Title: FA 26:4

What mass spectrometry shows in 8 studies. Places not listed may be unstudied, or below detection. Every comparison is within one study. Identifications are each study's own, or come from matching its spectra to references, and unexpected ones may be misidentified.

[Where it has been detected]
blood plasma (Homo sapiens) — 1 study
A549 cells (Homo sapiens) — 1 study
A549 cells (Homo sapiens with Rickettsia parkeri) — 1 study
adrenal gland (Mus musculus) — 1 study
testis (Mus musculus) — 1 study
blood plasma (Mus musculus) — 1 study
epididymal adipose tissue (Mus musculus) — 1 study
feces (Mus musculus) — 1 study
extensor digitorum longus muscle (Mus musculus) — 1 study
soleus muscle (Mus musculus) — 1 study
blood serum (Mus musculus) — 1 study
CD8+ T cells (Mus musculus) — 1 study

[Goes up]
serum of female C57BL/6J mice bearing subcutaneous tumors; low-fiber purified diet vs chow, both with anti-PD-1: 1.5x (n=8)

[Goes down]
serum of 14-week-old male mice; sulfur amino acid restricted diet vs control diet, in wild type mice: 3.7x (n=6)
feces of female C57BL/6J mice bearing subcutaneous tumors; high-cellulose purified diet with 8% inulin vs low-fiber purified diet, both with anti-PD-1: 3x (n=6)